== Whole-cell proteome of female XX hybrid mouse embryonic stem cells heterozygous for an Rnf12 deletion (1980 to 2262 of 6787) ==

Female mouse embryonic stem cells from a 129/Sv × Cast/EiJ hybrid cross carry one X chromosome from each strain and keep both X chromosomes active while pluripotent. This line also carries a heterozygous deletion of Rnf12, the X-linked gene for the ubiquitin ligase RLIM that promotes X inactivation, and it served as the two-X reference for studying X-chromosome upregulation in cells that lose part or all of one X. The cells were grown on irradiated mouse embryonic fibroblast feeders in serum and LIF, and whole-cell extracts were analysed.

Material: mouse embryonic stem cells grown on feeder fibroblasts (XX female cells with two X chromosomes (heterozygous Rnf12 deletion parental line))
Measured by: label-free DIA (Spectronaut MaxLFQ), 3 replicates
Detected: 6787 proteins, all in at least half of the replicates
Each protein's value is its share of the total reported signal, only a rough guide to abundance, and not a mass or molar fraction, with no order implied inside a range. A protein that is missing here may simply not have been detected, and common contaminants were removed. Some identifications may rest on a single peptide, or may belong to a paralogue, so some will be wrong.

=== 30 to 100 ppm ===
gene,accession,description
Aars2,Q14CH7,"Alanine--tRNA ligase, mitochondrial"
Abcd3,P55096,ATP-binding cassette sub-family D member 3
Acat2,Q8CAY6,"Acetyl-CoA acetyltransferase, cytosolic"
Aen,Q9CZI9,Apoptosis-enhancing nuclease
Ago2,Q8CJG0,Protein argonaute-2
Ak1,Q9R0Y5,Adenylate kinase isoenzyme 1
Aldh6a1,Q9EQ20,"Methylmalonate-semialdehyde/malonate-semialdehyde dehydrogenase [acylating], mitochondrial"
Aldh7a1,Q9DBF1,Alpha-aminoadipic semialdehyde dehydrogenase
Anxa7,Q07076,Annexin A7
Ap1m1,P35585,AP-1 complex subunit mu-1
Arhgap32,Q811P8,Rho GTPase-activating protein 32
Arl1,P61211,ADP-ribosylation factor-like protein 1
Arpc1b,Q9WV32,Actin-related protein 2/3 complex subunit 1B
Arpp19,P56212,cAMP-regulated phosphoprotein 19
Arvcf,P98203,Splicing regulator ARVCF
Atox1,O08997,Copper transport protein ATOX1
Atp6ap1,Q9R1Q9,V-type proton ATPase subunit S1
Atp6v1c1,Q9Z1G3,V-type proton ATPase subunit C 1
Atp6v1f,Q9D1K2,V-type proton ATPase subunit F
Auh,Q9JLZ3,"Methylglutaconyl-CoA hydratase, mitochondrial"
Bcl2l13,P59017,Bcl-2-like protein 13
Blm,O88700,RecQ-like DNA helicase BLM
Bod1l,E9Q6J5,Biorientation of chromosomes in cell division protein 1-like 1
Brd8,Q8R3B7,Bromodomain-containing protein 8
Bud13,Q8R149,BUD13 homolog
Cd44,P15379,CD44 antigen
Cdca2,Q14B71,Cell division cycle-associated protein 2
Cdk12,Q14AX6,Cyclin-dependent kinase 12
Cdk9,Q99J95,Cyclin-dependent kinase 9
Chmp4b,Q9D8B3,Charged multivesicular body protein 4b
Cit,P49025,Citron Rho-interacting kinase
Clns1a,Q923F1,"Isoform of Q61189, Methylosome subunit pICln"
Cmss1,Q9CZT6,Protein CMSS1
Cnot9,Q9JKY0,CCR4-NOT transcription complex subunit 9
Coa7,Q921H9,Cytochrome c oxidase assembly factor 7
Copg2,Q9QXK3,Coatomer subunit gamma-2
Cops6,O88545,COP9 signalosome complex subunit 6
Cops7a,Q9CZ04,COP9 signalosome complex subunit 7a
Cops8,Q8VBV7,COP9 signalosome complex subunit 8
Cox17,P56394,Cytochrome c oxidase copper chaperone
Cox7c,P17665,"Cytochrome c oxidase subunit 7C, mitochondrial"
Cpsf4,Q8BQZ5,Cleavage and polyadenylation specificity factor subunit 4
Crip2,Q9DCT8,Cysteine-rich protein 2
Csnk1a1,Q8BK63,Casein kinase I isoform alpha
Ctsa,P16675,Lysosomal protective protein
Cul5,Q9D5V5,Cullin-5
Cwc27,Q3TKY6,Spliceosome-associated protein CWC27 homolog
Cyrib,Q921M7,CYFIP-related Rac1 interactor B
Dbnl,Q62418,Drebrin-like protein
Dhrs7b,Q99J47,Dehydrogenase/reductase SDR family member 7B
Dhx38,Q80X98,RNA helicase
Dnajc10,Q9DC23,DnaJ homolog subfamily C member 10
Dock6,A0A1L1SQR4,"Isoform of Q8VDR9, Dedicator of cytokinesis protein 6"
Dpysl3,E9PWE8,"Isoform of Q62188, Dihydropyrimidinase-related protein 3"
Drg2,Q9QXB9,Developmentally-regulated GTP-binding protein 2
Dus3l,A0A0R4IZY9,"Isoform of Q91XI1, tRNA-dihydrouridine(47) synthase"
Emc7,Q9EP72,Endoplasmic reticulum membrane protein complex subunit 7
Endog,O08600,"Endonuclease G, mitochondrial"
Eppk1,Q8R0W0,Epiplakin
Ercc3,P49135,General transcription and DNA repair factor IIH helicase/translocase subunit XPB
Fam25a,Q8CF02,Protein FAM25A
Fam98a,Q3TJZ6,Protein FAM98A
Fam98b,Q80VD1,Protein FAM98B
Fbln2,P37889,Fibulin-2
Gaa,P70699,Lysosomal alpha-glucosidase
Galk1,Q9R0N0,Galactokinase
Get4,Q9D1H7,Golgi to ER traffic protein 4 homolog
Ghitm,Q91VC9,Growth hormone-inducible transmembrane protein
Gja1,P23242,Gap junction alpha-1 protein
Gle1,Q8R322,mRNA export factor GLE1
Gm20498,E9PVN6,"Isoform of Q9D6K5, Cytochrome c oxidase assembly protein COX16 homolog, mitochondrial"
Gna13,P27601,Guanine nucleotide-binding protein subunit alpha-13
Gtf3c3,Q3TMP1,"General transcription factor IIIC, polypeptide 3"
Gtf3c4,Q8BMQ2,General transcription factor 3C polypeptide 4
Gtse1,Q8R080,G2 and S phase-expressed protein 1
H1-6,Q07133,Histone H1t
Herc4,Q6PAV2,Probable E3 ubiquitin-protein ligase HERC4
Hmces,Q8R1M0,Abasic site processing protein HMCES
Hpdl,Q8K248,4-hydroxyphenylpyruvate dioxygenase-like protein
Hsd17b11,Q9EQ06,Estradiol 17-beta-dehydrogenase 11
Igfbp2,P47877,Insulin-like growth factor-binding protein 2
Ints9,Q8K114,Integrator complex subunit 9
Ipo11,Q8K2V6,Importin-11
Isg20l2,Q3U1G5,Interferon-stimulated 20 kDa exonuclease-like 2
Isy1,Q69ZQ2,Pre-mRNA-splicing factor ISY1 homolog
Itpr3,P70227,"Inositol 1,4,5-trisphosphate-gated calcium channel ITPR3"
Itsn1,Q9Z0R4,Intersectin-1
Kdm3b,Q6ZPY7,Lysine-specific demethylase 3B
Kdm6a,O70546,Lysine-specific demethylase 6A
Klhl6,Q6V595,Kelch-like protein 6
Kmt2b,O08550,Histone-lysine N-methyltransferase 2B
Lamtor1,Q9CQ22,Ragulator complex protein LAMTOR1
Leo1,Q5XJE5,RNA polymerase-associated protein LEO1
Lin7c,O88952,Protein lin-7 homolog C
Llph,Q9D945,Protein LLP homolog
Lnpk,Q7TQ95,Endoplasmic reticulum junction formation protein lunapark
Lss,Q8BLN5,Lanosterol synthase
Mad1l1,Q9WTX8,Mitotic spindle assembly checkpoint protein MAD1
Mark2,Q05512,Serine/threonine-protein kinase MARK2
Mavs,Q8VCF0,Mitochondrial antiviral-signaling protein
Max,P28574,Protein max
Meaf6,Q2VPQ9,Chromatin modification-related protein MEAF6
Mecp2,Q9Z2D6,Methyl-CpG-binding protein 2
Metap1,Q8BP48,Methionine aminopeptidase 1
Mia2,E9PY90,"Isoform of Q91ZV0, Melanoma inhibitory activity protein 2"
Mipep,A6H611,Mitochondrial intermediate peptidase
Mpst,Q99J99,3-mercaptopyruvate sulfurtransferase
Mrpl16,Q99N93,Large ribosomal subunit protein uL16m
Mrpl28,Q9D1B9,Large ribosomal subunit protein bL28m
Mrpl3,Q99N95,Large ribosomal subunit protein uL3m
Mrpl49,Q9CQ40,Large ribosomal subunit protein mL49
Mrpl55,Q9CZ83,Large ribosomal subunit protein mL55
Mrps25,Q9D125,Small ribosomal subunit protein mS25
Mrps30,Q9D0G0,Large ribosomal subunit protein mL65
Mrrf,Q9D6S7,"Ribosome-recycling factor, mitochondrial"
Myo1b,P46735,Unconventional myosin-Ib
Nacc1,Q7TSZ8,Nucleus accumbens-associated protein 1
Nanog,Q80Z64,Homeobox protein NANOG
Ncbp3,Q8BZR9,Nuclear cap-binding protein subunit 3
Ndufb7,Q9CR61,NADH dehydrogenase [ubiquinone] 1 beta subcomplex subunit 7
Ndufs6,P52503,"NADH dehydrogenase [ubiquinone] iron-sulfur protein 6, mitochondrial"
Nfs1,Q9Z1J3,Cysteine desulfurase
Nfyc,P70353,Nuclear transcription factor Y subunit gamma
Nit2,Q9JHW2,Omega-amidase NIT2
Nme4,Q9WV84,"Nucleoside diphosphate kinase, mitochondrial"
Nmt2,O70311,Glycylpeptide N-tetradecanoyltransferase 2
Nosip,Q9D6T0,Nitric oxide synthase-interacting protein
Npc2,Q9Z0J0,NPC intracellular cholesterol transporter 2
Nr0b1,Q61066,Nuclear receptor subfamily 0 group B member 1
Orc4,O88708,Origin recognition complex subunit 4
Pak2,Q8CIN4,Serine/threonine-protein kinase PAK 2
Pakap,O54931,PALM2-AKAP2 fusion protein
Papola,Q61183,Poly(A) polymerase alpha
Paxbp1,P58501,PAX3- and PAX7-binding protein 1
Pcyox1l,Q8C7K6,Prenylcysteine oxidase 1-like
Pdcd6ip,Q9WU78,Programmed cell death 6-interacting protein
Pdia5,Q921X9,Protein disulfide-isomerase A5
Phc1,Q64028,Polyhomeotic-like protein 1
Pinx1,Q9CZX5,PIN2/TERF1-interacting telomerase inhibitor 1
Pisd,Q8BSF4,"Phosphatidylserine decarboxylase proenzyme, mitochondrial"
Pkp4,Q68FH0,Plakophilin-4
Plbd2,Q3TCN2,Putative phospholipase B-like 2
Plod1,Q9R0E2,"Procollagen-lysine,2-oxoglutarate 5-dioxygenase 1"
Plod2,Q9R0B9,"Procollagen-lysine,2-oxoglutarate 5-dioxygenase 2"
Pmm1,O35621,Phosphomannomutase 1
Poglut2,Q9JHP7,Protein O-glucosyltransferase 2
Polr1d,P97304,DNA-directed RNA polymerases I and III subunit RPAC2
Polr2d,Q9D7M8,DNA-directed RNA polymerase II subunit RPB4
Polr2g,P62488,DNA-directed RNA polymerase II subunit RPB7
Polr2l,P62876,"DNA-directed RNA polymerases I, II, and III subunit RPABC5"
Polr3a,B2RXC6,DNA-directed RNA polymerase subunit
Ppat,Q8CIH9,Amidophosphoribosyltransferase
Ptprf,A2A8L5,Receptor-type tyrosine-protein phosphatase F
Pum1,Q80U78,Pumilio homolog 1
Qdpr,Q8BVI4,Dihydropteridine reductase
Rab8a,P55258,Ras-related protein Rab-8A
Ranbp3,Q9CT10,Ran-binding protein 3
Rap1a,P62835,Ras-related protein Rap-1A
Rbpms,Q9WVB0,RNA-binding protein with multiple splicing
Rdh11,Q9QYF1,Retinol dehydrogenase 11
Reps1,O54916,RalBP1-associated Eps domain-containing protein 1
Rer1,Q9CQU3,Protein RER1
Rhot1,Q8BG51,Mitochondrial Rho GTPase 1
Rpl29,P47915,Large ribosomal subunit protein eL29
Rpp25,Q91WE3,Ribonuclease P protein subunit p25
Rrp15,Q9CYX7,RRP15-like protein
Rsu1,Q01730,Ras suppressor protein 1
S100a11,P50543,Protein S100-A11
Scarb2,O35114,Lysosome membrane protein 2
Sdhaf2,Q8C6I2,"Succinate dehydrogenase assembly factor 2, mitochondrial"
Setd2,E9Q5F9,Histone-lysine N-methyltransferase SETD2
Slc38a4,Q8R1S9,Sodium-coupled neutral amino acid transporter 4
Slu7,Q8BHJ9,Pre-mRNA-splicing factor SLU7
Snx3,O70492,Sorting nexin-3
Spag7,Q7TNE3,Sperm-associated antigen 7
Spcs1,A0A2I3BRW0,"Isoform of Q9D958, Signal peptidase complex subunit 1"
Srcap,A0A087WNL7,"Isoform of A0A087WQ44, Snf2-related CREBBP activator protein"
Srp14,P16254,Signal recognition particle 14 kDa protein
Stx12,Q9ER00,Syntaxin-12
Suds3,Q8BR65,Sin3 histone deacetylase corepressor complex component SDS3
Sugp1,Q8CH02,SURP and G-patch domain-containing protein 1
Surf4,Q64310,Surfeit locus protein 4
Swi5,A0A0A0MQ99,"Isoform of Q8K3D3, DNA repair protein SWI5 homolog"
Taf9,Q8VI33,Transcription initiation factor TFIID subunit 9
Tars2,Q3UQ84,"Threonine--tRNA ligase, mitochondrial"
Tcea3,P23881,Transcription elongation factor A protein 3
Tent4b,Q68ED3,Terminal nucleotidyltransferase 4B
Terf1,P70371,Telomeric repeat-binding factor 1
Timeless,Q9R1X4,Protein timeless homolog
Timm10,P62073,Mitochondrial import inner membrane translocase subunit Tim10
Timm8a1,Q9WVA2,Mitochondrial import inner membrane translocase subunit Tim8 A
Tmco1,Q921L3,Calcium load-activated calcium channel
Tmem165,P52875,Putative divalent cation/proton antiporter TMEM165
Tns3,Q5SSZ5,Tensin-3
Tor1aip1,Q921T2,Torsin-1A-interacting protein 1
Trim25,Q61510,E3 ubiquitin/ISG15 ligase TRIM25
Trim27,Q62158,Zinc finger protein RFP
Ttll12,Q3UDE2,Tubulin--tyrosine ligase-like protein 12
Txlna,Q6PAM1,Alpha-taxilin
Txn2,P97493,"Thioredoxin, mitochondrial"
Ube2c,Q9D1C1,Ubiquitin-conjugating enzyme E2 C
Ubl7,Q91W67,Ubiquitin-like protein 7
Ugdh,O70475,UDP-glucose 6-dehydrogenase
Upp1,P52624,Uridine phosphorylase 1
Vma22,Q8VE99,Vacuolar ATPase assembly protein VMA22
Vps29,Q9QZ88,Vacuolar protein sorting-associated protein 29
Vps36,Q91XD6,Vacuolar protein-sorting-associated protein 36
Wapl,Q65Z40,Wings apart-like protein homolog
Wdhd1,P59328,WD repeat and HMG-box DNA-binding protein 1
Xpot,A0A1W2P7Q6,"Isoform of Q9CRT8, Exportin-T"
Yif1b,Q9CX30,Protein YIF1B
Yy1,Q00899,Transcriptional repressor protein YY1
Zfp292,Q9Z2U2,Zinc finger protein 292
Zfp532,S4R2I9,"Isoform of Q6NXK2, Zinc finger protein 532"
Zic3,Q62521,Zinc finger protein ZIC 3
Zmpste24,Q80W54,CAAX prenyl protease 1 homolog
Znf593,Q9DB42,Zinc finger protein 593
Znhit6,Q3UFB2,Box C/D snoRNA protein 1
Zw10,O54692,Centromere/kinetochore protein zw10 homolog

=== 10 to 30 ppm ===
gene_name,protein_id,name
Abracl,Q4KML4,Costars family protein ABRACL
Acot8,P58137,Acyl-coenzyme A thioesterase 8
Acsl4,Q9QUJ7,Long-chain-fatty-acid--CoA ligase 4
Arxes1/Arxes2,C0HK79,Adipocyte-related X-chromosome expressed sequence 1
Aurka,P97477,Aurora kinase A
Cdk4,P30285,Cyclin-dependent kinase 4
Cds2,A2AMQ5,"Isoform of Q99L43, Phosphatidate cytidylyltransferase"
Cep63,Q3UPP8,Centrosomal protein of 63 kDa
Cggbp1,Q8BHG9,CGG triplet repeat-binding protein 1
Cnot3,Q8K0V4,CCR4-NOT transcription complex subunit 3
Coa3,Q9D2R6,"Cytochrome c oxidase assembly factor 3 homolog, mitochondrial"
Cobl,Q5NBX1,Protein cordon-bleu
Csrp2,P97314,Cysteine and glycine-rich protein 2
Ddrgk1,Q80WW9,DDRGK domain-containing protein 1
Dhx29,Q6PGC1,ATP-dependent RNA helicase DHX29
Dlgap5,Q8K4R9,Disks large-associated protein 5
Dync1i2,O88487,Cytoplasmic dynein 1 intermediate chain 2
Ecpas,Q6PDI5,Proteasome adapter and scaffold protein ECM29
Fat1,A0A087WRT4,"Isoform of A0A1L1SQU7, FAT atypical cadherin 1"
Fcf1,Q9CTH6,rRNA-processing protein FCF1 homolog
Fsaf1,Q8CIL4,40S small subunit processome assembly factor 1
Gba1,P17439,Lysosomal acid glucosylceramidase
Gcat,O88986,"2-amino-3-ketobutyrate coenzyme A ligase, mitochondrial"
Gga2,Q6P5E6,ADP-ribosylation factor-binding protein GGA2
Gng2,P63213,Guanine nucleotide-binding protein G(I)/G(S)/G(O) subunit gamma-2
Gnpda1,O88958,Glucosamine-6-phosphate deaminase 1
Golga2,Q921M4,Golgin subfamily A member 2
Golm1,Q91XA2,Golgi membrane protein 1
H2bc1,P70696,Histone H2B type 1-A
Ints5,Q8CHT3,Integrator complex subunit 5
Jmjd1c,Q69ZK6,Probable JmjC domain-containing histone demethylation protein 2C
Kdm5c,P41230,Lysine-specific demethylase 5C
Kif2a,P28740,Kinesin-like protein KIF2A
Lta4h,P24527,Leukotriene A-4 hydrolase
Macroh2a2,Q8CCK0,Core histone macro-H2A.2
Mcat,Q8R3F5,"Malonyl-CoA-acyl carrier protein transacylase, mitochondrial"
Mecr,Q9DCS3,"Enoyl-[acyl-carrier-protein] reductase, mitochondrial"
Mideas,E9Q2I4,Mitotic deacetylase-associated SANT domain protein
Mrpl14,Q9D1I6,Large ribosomal subunit protein uL14m
Mrps24,Q9CQV5,Small ribosomal subunit protein uS3m
Mtx2,O88441,Metaxin-2
Nectin2,P32507,Nectin-2
Nif3l1,Q9EQ80,NIF3-like protein 1
Nrdc,Q8BHG1,Nardilysin
Nrf1,Q99K73,"Isoform of Q9WU00, Nrf1 protein"
Nudt16l1,Q8VHN8,Tudor-interacting repair regulator protein
Pafah1b1,P63005,Platelet-activating factor acetylhydrolase IB subunit beta
Pcid2,Q8BFV2,PCI domain-containing protein 2
Pcnt,P48725,Pericentrin
Phf5a,P83870,PHD finger-like domain-containing protein 5A
Plxna1,P70206,Plexin-A1
Plxnb2,B2RXS4,Plexin-B2
Ppil2,Q9D787,RING-type E3 ubiquitin-protein ligase PPIL2
Pus7,Q91VU7,Pseudouridylate synthase 7 homolog
Slc12a2,E9QM38,"Isoform of P55012, Solute carrier family 12 member 2"
Syne2,Q6ZWQ0,Nesprin-2
Taf6,Q62311,Transcription initiation factor TFIID subunit 6
Trip13,Q3UA06,Pachytene checkpoint protein 2 homolog
Txnip,Q8BG60,Thioredoxin-interacting protein
Ubfd1,Q78JW9,Ubiquitin domain-containing protein UBFD1
Ubl5,Q9EPV8,Ubiquitin-like protein 5
Usp15,Q8R5H1,Ubiquitin carboxyl-terminal hydrolase 15
Zc3hav1,D3Z5I1,"Isoform of Q3UPF5, Zinc finger CCCH-type antiviral protein 1"
Znf622,Q91VY9,Cytoplasmic 60S subunit biogenesis factor ZNF622